## Prolyl 3-hydroxylase 3 (P3H3), Homo sapiens (entries 1 to 216 of 433)

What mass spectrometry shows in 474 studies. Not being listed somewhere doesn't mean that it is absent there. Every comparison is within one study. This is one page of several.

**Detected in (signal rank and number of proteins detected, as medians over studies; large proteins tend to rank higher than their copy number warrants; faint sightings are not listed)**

  iPSC-derived endothelial cells; rank 320 of 6700 (1 study)
  iPSC-derived cardioids; rank 410 of 4600 (1 study)
  lentoid bodies; rank 620 of 8700 (1 study)
  Tig120 fibroblasts; rank 450 of 3500 (1 study)
  bone marrow stromal stem cells; rank 610 of 3700 (1 study)
  hepatic stellate cells; rank 800 of 6400 (1 study)
  choroid plexus organoids; rank 850 of 6300 (1 study)
  osteoblasts; rank 900 of 7100 (1 study)
  SGBS preadipocytes; rank 550 of 2600 (1 study)
  MD55A3 cells; rank 1000 of 7700 (1 study)
  cytotrophoblast progenitor cells; rank 640 of 2900 (1 study)
  HFFF2 cells; rank 1000 of 6700 (1 study)
  NCH82 cells; rank 640 of 2600 (1 study)
  bone marrow mesenchymal stromal cells; rank 890 of 4800 (2 studies, 750 to 1000)
  SaOS-2 cells; rank 950 of 5400 (2 studies, 880 to 1000)
  mesangial cells; rank 1100 of 6800 (1 study)
  internal thoracic artery endothelial cells; rank 710 of 3000 (1 study)
  valve interstitial cells; rank 1100 of 7600 (1 study)
  iPSC-derived midbrain progenitor cells; rank 1100 of 6700 (1 study)
  synovial fibroblasts; rank 1100 of 6000 (1 study)
  ARPE-19 cells; rank 1300 of 8300 (1 study)
  lung microvascular endothelial cells; rank 940 of 4600 (1 study)
  cultured adipocytes; rank 1100 of 6000 (1 study)
  mesenchymal stem cells; rank 990 of 4800 (4 studies, 750 to 2400)
  placenta barrier model; rank 1200 of 7000 (1 study)
  glioblastoma cells; rank 1200 of 6700 (2 studies, 1100 to 1300)
  dental pulp stem cells; rank 950 of 4400 (1 study)
  cholangiocytes; rank 1300 of 7500 (1 study)
  astrocytes (Homo sapiens with Human immunodeficiency virus 1 with Severe acute respiratory syndrome coronavirus 2); rank 1100 of 5600 (1 study)
  bone marrow mesenchymal stem cells; rank 1100 of 5500 (2 studies, 730 to 1500)
  BJ-5ta cells; rank 1200 of 6400 (1 study)
  fibroblasts (Homo sapiens with Murine respirovirus); rank 1300 of 7300 (1 study)
  astrocytes (Homo sapiens with Severe acute respiratory syndrome coronavirus 2); rank 1200 of 5600 (1 study)
  SK-N-SH cells (Homo sapiens with Severe acute respiratory syndrome coronavirus 2); rank 1100 of 4600 (1 study)
  coronary artery smooth muscle cells; rank 950 of 3600 (2 studies, 840 to 1100)
  cardiac fibroblasts; rank 900 of 3200 (2 studies, 880 to 920)
  OV231 cells; rank 1400 of 7200 (1 study)
  1411H cells; rank 730 of 2100 (1 study)
  liver endothelial cells; rank 1500 of 8400 (1 study)
  KYSE-270 cells; rank 1500 of 8300 (1 study)
  iPSC-derived astrocytes; rank 1300 of 6800 (4 studies, 420 to 2500)
  bone marrow mesenchymal progenitor cells; rank 970 of 3500 (1 study)
  endothelial cells; rank 1100 of 4300 (1 study)
  HFF-1 cells (Homo sapiens with Human betaherpesvirus 5); rank 1200 of 5100 (1 study)
  iPSC-derived skeletal muscle cells; rank 580 of 1200 (1 study)
  lung endothelial cells; rank 1600 of 8500 (1 study)
  fibroblasts; rank 1300 of 5700 (6 studies, 920 to 1600)
  iPSC-derived neurons; rank 1500 of 7500 (2 studies, 470 to 2500)
  astrocytes; rank 1200 of 4800 (2 studies, 1100 to 1300)
  midbrain organoids; rank 1400 of 6300 (1 study)
  coronary artery endothelial cells; rank 1100 of 3900 (4 studies, 800 to 1400)
  H4 cells; rank 1300 of 5100 (1 study)
  blood outgrowth endothelial cells; rank 1600 of 8300 (1 study)
  1321N1 cells; rank 1900 of 11000 (1 study)
  fibroblasts (Homo sapiens with Human betaherpesvirus 5); rank 1500 of 6900 (1 study)
  HFFF-TERT fibroblasts; rank 1500 of 6900 (2 studies, 1400 to 1600)
  DKFZ-BT66 cells; rank 1400 of 5700 (1 study)
  proximal tubular epithelial cells; rank 1500 of 6400 (1 study)
  TIG-3 cells; rank 1500 of 6700 (1 study)
  olfactory neuroepithelial cells; rank 1000 of 2900 (1 study)
  skin fibroblasts; rank 1200 of 4300 (8 studies, middle half 1000 to 1800)
  BJ fibroblasts; rank 940 of 2500 (1 study)
  MRC-5 cells; rank 1500 of 5900 (1 study)
  1BR3-hTERT cells; rank 1600 of 7400 (1 study)
  HFF-1 cells (Homo sapiens with Monkeypox virus); rank 1100 of 3000 (1 study)
  kidney endothelial cells; rank 1800 of 8500 (1 study)
  aortic smooth muscle cells; rank 1400 of 5300 (1 study)
  iPSC-derived podocytes; rank 1100 of 3400 (1 study)
  amnion; rank 900 of 2100 (1 study)
  HFFF-TERT fibroblasts (Homo sapiens with Vaccinia virus); rank 1700 of 6900 (2 studies, 1500 to 1800)
  NT2-D1 cells; rank 1400 of 4800 (1 study)
  brain endothelial cells; rank 1800 of 8500 (1 study)
  RPE1 cells; rank 1200 of 3800 (4 studies, 800 to 1500)
  SK-N-SH cells; rank 1200 of 3300 (1 study)
  cancer-associated fibroblasts; rank 1700 of 6700 (2 studies, 1500 to 1900)
  brain microvascular endothelial cells; rank 1400 of 4900 (5 studies, 1000 to 2100)
  SK-N-SH cells (Homo sapiens with West Nile virus); rank 1200 of 3200 (1 study)
  endometrial stromal cells; rank 730 of 1300 (1 study)
  dermal fibroblasts; rank 1500 of 5300 (10 studies, middle half 1300 to 1700)
  articular chondrocytes; rank 1800 of 7200 (1 study)
  myoblasts (Homo sapiens with Zika virus); rank 1200 of 3300 (1 study)
  HFFF2 cells (Homo sapiens with Human betaherpesvirus 5); rank 1700 of 6800 (1 study)
  SK-N-SH cells (Homo sapiens with Japanese encephalitis virus); rank 1200 of 3200 (1 study)
  aortic endothelial cells; rank 1600 of 6100 (2 studies, 1400 to 1900)
  MRC-5 cells (Homo sapiens with Simian adenovirus Y25 with Severe acute respiratory syndrome coronavirus 2); rank 1600 of 5900 (1 study)
  trophectoderm stem cells; rank 1200 of 3000 (1 study)
  HFF-1 cells; rank 1500 of 4700 (4 studies, 1000 to 2900)
  liver sinusoidal endothelial cells; rank 1800 of 6800 (1 study)
  pancreatic tumor; rank 2000 of 8200 (2 studies, 1900 to 2100)
  HMC3 cells; rank 2000 of 8100 (2 studies, 1200 to 2700)
  Hs 578T cells; rank 1700 of 5600 (2 studies)
  foreskin fibroblasts; rank 1200 of 3000 (3 studies, 740 to 1500)
  WI-38 cells; rank 1100 of 2500 (1 study)
  HSMM-C3 cells; rank 1500 of 4100 (1 study)
  myoblasts; rank 1200 of 2700 (2 studies, 1100 to 1300)
  cardiac endothelial cells; rank 2100 of 8400 (1 study)
  kidney tubular epithelial cells; rank 2200 of 9200 (1 study)
  WM-266-4 cells; rank 1100 of 2500 (1 study)
  iPSC-derived astrocytes (Homo sapiens with JC polyomavirus); rank 2000 of 7600 (1 study)
  fibroblasts (Homo sapiens with human cytomegalovirus); rank 1900 of 6600 (1 study)
  induced hepatocytes; rank 1800 of 5900 (1 study)
  DKFZ-BT40 cells; rank 1800 of 5600 (1 study)
  umbilical vein endothelial cells; rank 1800 of 5900 (3 studies, 1200 to 2000)
  pleura; rank 1800 of 5500 (1 study)
  cartilage chondrocytes; rank 1300 of 3100 (1 study)
  endothelial colony forming cells; rank 2200 of 8300 (1 study)
  hTERT RPE-1 cells; rank 2000 of 7100 (3 studies, 1500 to 2600)
  HPNE cells; rank 1700 of 4900 (1 study)
  adipose-derived stem cells; rank 1400 of 3100 (1 study)
  pericytes (Homo sapiens with Severe acute respiratory syndrome coronavirus 2); rank 2000 of 6500 (1 study)
  HFFF-TERT fibroblasts (Homo sapiens with Human betaherpesvirus 5); rank 2100 of 7000 (2 studies, 2000 to 2100)
  fibroblastic foci; rank 900 of 1300 (1 study)
  giant cell tumor of bone cells; rank 2100 of 7000 (1 study)
  HT-1080 cells; rank 2100 of 6600 (4 studies, 1800 to 2600)
  renal proximal tubular epithelial cells (Homo sapiens with BK polyomavirus); rank 2200 of 7500 (1 study)
  embryoid bodies; rank 2200 of 7200 (1 study)
  teratoma; rank 1500 of 3400 (1 study)
  pericytes (Homo sapiens with Human immunodeficiency virus 1 with Severe acute respiratory syndrome coronavirus 2); rank 2100 of 6500 (1 study)
  renal proximal tubular epithelial cells; rank 2200 of 7500 (1 study)
  hTERT-BJ-5ta fibroblasts; rank 1200 of 2300 (1 study)
  LPS141 cells; rank 2100 of 6600 (1 study)
  SW1710 cells; rank 1300 of 2500 (1 study)
  IMR-90 cells; rank 2300 of 7500 (1 study)
  skeletal muscle myotubes; rank 1600 of 3400 (2 studies, 1300 to 1800)
  brainstem organoids; rank 1500 of 3000 (1 study)
  HUVEC; rank 2200 of 6500 (5 studies, 450 to 2200)
  pancreatic cancer cells; rank 2100 of 5900 (2 studies, 1900 to 2200)
  SCC13 cells; rank 1800 of 4400 (1 study)
  VL-17A cells; rank 2100 of 6100 (1 study)
  RD cells; rank 2400 of 7700 (2 studies, 1800 to 3000)
  U-87 MG cells; rank 2300 of 7400 (3 studies, 1800 to 3900)
  myotubes; rank 1600 of 3500 (2 studies, 1300 to 1900)
  SF188 cells; rank 1400 of 2800 (1 study)
  iPSC-derived cardiomyocytes; rank 2200 of 6500 (3 studies, 1100 to 2300)
  pericytes; rank 2300 of 6500 (1 study)
  lung; rank 2700 of 8800 (3 studies, 1700 to 5200)
  AC16 cells (Homo sapiens with Severe acute respiratory syndrome coronavirus 2); rank 1900 of 4400 (1 study)
  HFF cells infected with parasites (Toxoplasma gondii with Homo sapiens); rank 1800 of 4000 (1 study)
  MDA-MB-435 cells; rank 1300 of 2000 (1 study)
  osteosarcoma cells; rank 2500 of 7100 (1 study)
  podocytes; rank 1600 of 2900 (1 study)
  Ewing sarcoma cells; rank 2600 of 7300 (1 study)
  U2OS cells; rank 2400 of 6000 (14 studies, middle half 2100 to 3000)
  dermal lymphatic endothelial cells; rank 2100 of 4600 (1 study)
  K029A cells; rank 2500 of 6300 (1 study)
  cerebral organoids; rank 2600 of 6800 (5 studies, 920 to 4800)
  CHME3 cells; rank 2000 of 3800 (1 study)
  breast; rank 2400 of 5900 (1 study)
  RD cells (Homo sapiens with Enterovirus A71); rank 1600 of 2600 (1 study)
  92-1 cells; rank 1800 of 2900 (1 study)
  D283 Med cells; rank 3200 of 9600 (1 study)
  EA.hy926 cells; rank 2900 of 7900 (2 studies, 2400 to 3400)
  RH36 cells; rank 2100 of 4300 (1 study)
  HK-2 cells (Homo sapiens with Severe acute respiratory syndrome coronavirus 2); rank 2200 of 4300 (1 study)
  AC16 cells; rank 2700 of 6500 (2 studies, 2600 to 2700)
  myospheres; rank 1600 of 2500 (1 study)
  BT-549 cells; rank 2500 of 5900 (4 studies, 2000 to 3000)
  retinal pigment epithelium; rank 2800 of 7100 (1 study)
  GSC456 glioblastoma stem cells; rank 2800 of 7000 (1 study)
  SK-MEL-147 cells; rank 3000 of 8000 (1 study)
  pancreatic stroma; rank 2500 of 5300 (1 study)
  RKO cells; rank 2900 of 7000 (3 studies, 2300 to 4600)
  LN-229 cells; rank 1800 of 2900 (1 study)
  diffuse intrinsic pontine glioma cells; rank 2100 of 3800 (1 study)
  breast tumor; rank 2600 of 5800 (2 studies, 2500 to 2700)
  A2780 cells; rank 3000 of 7300 (3 studies, 920 to 3200)
  tumor pericytes; rank 2600 of 5600 (1 study)
  meibomian gland carcinoma cells; rank 2200 of 3800 (1 study)
  iPSC-derived macrophages; rank 3400 of 9100 (1 study)
  DAOY cells; rank 2700 of 5900 (2 studies, 1900 to 3600)
  iPSC-derived myoblasts; rank 2700 of 5700 (1 study)
  iPS cells; rank 3000 of 7100 (2 studies, 2600 to 3500)
  MIA PaCa-2 cells; rank 2800 of 6100 (8 studies, middle half 2400 to 3100)
  22Rv1 cells; rank 2700 of 5400 (4 studies, 2200 to 3000)
  HepG2 cells; rank 2900 of 6300 (18 studies, middle half 2400 to 3400)
  OVCAR-8 cells; rank 2900 of 6300 (2 studies, 2600 to 3200)
  cancer cell lines; rank 3200 of 7300 (1 study)
  WPMY-1 cells; rank 2100 of 3100 (1 study)
  T24 cells; rank 3300 of 7700 (2 studies, 2900 to 3700)
  C-28/I2 cells; rank 2300 of 3800 (1 study)
  HFFF-TERT fibroblasts (Homo sapiens with human cytomegalovirus); rank 2900 of 5800 (1 study)
  synovial membrane; rank 3200 of 7000 (1 study)
  embryonic stem cells; rank 3200 of 7100 (6 studies, 2000 to 4500)
  NB1 cells; rank 3500 of 8300 (2 studies, 3200 to 3800)
  urothelial cells; rank 3300 of 7500 (1 study)
  HepAD38 cells; rank 2600 of 4400 (1 study)
  skeletal muscle fibers; rank 2200 of 3200 (1 study)
  kidney organoids; rank 2400 of 3800 (2 studies)
  3D bone model; rank 2200 of 3300 (1 study)
  MelJuSo cells; rank 3200 of 6700 (1 study)
  dermal microvascular endothelial cells; rank 3200 of 6700 (2 studies, 2100 to 4200)
  BLM cells; rank 3500 of 7700 (1 study)
  SK-N-BE(2)-C cells; rank 2700 of 4700 (1 study)
  H9 embryonic stem cells; rank 2700 of 4600 (1 study)
  urothelial cells (Homo sapiens with BK polyomavirus); rank 3500 of 7500 (1 study)
  induced pluripotent stem cells; rank 3500 of 7700 (13 studies, middle half 2400 to 3700)
  451Lu cells; rank 2500 of 4000 (1 study)
  KBM-7 cells; rank 3500 of 7500 (1 study)
  SK-N-BE(2) cells; rank 3400 of 6800 (2 studies, 2700 to 4000)
  RPTEC/TERT1 cells; rank 2600 of 4000 (1 study)
  A375 cells; rank 3200 of 6100 (8 studies, middle half 2700 to 3700)
  ovarian clear cell carcinoma cells; rank 3200 of 6100 (1 study)
  gingival fibroblasts (Homo sapiens with Human alphaherpesvirus 1); rank 3000 of 5200 (1 study)
  stem cell-derived cardiomyocyte aggregates; rank 2600 of 4000 (1 study)
  CuFi-5 cells; rank 2500 of 3700 (1 study)
  BT40 cells; rank 2800 of 4600 (1 study)
  pancreas; rank 3300 of 6400 (2 studies, 2900 to 3800)
  iPSC-derived retinal pigment epithelium; rank 3600 of 7600 (1 study)
  bladder cancer cell lines; rank 2900 of 4900 (1 study)
  T-REx-293 cells; rank 3500 of 7100 (2 studies, 3500 to 3600)
  pluripotent stem cells; rank 3200 of 5600 (1 study)
  OV81.2 cells; rank 3600 of 7200 (1 study)
  Flp-In T-REx 293 cells; rank 3900 of 8300 (1 study)
  BE(2)-C cells; rank 3700 of 7400 (1 study)
  Huh7 cells (Homo sapiens with MERS coronavirus); rank 3500 of 6900 (1 study)
  SH-SY5Y cells; rank 3800 of 8000 (10 studies, middle half 3400 to 4100)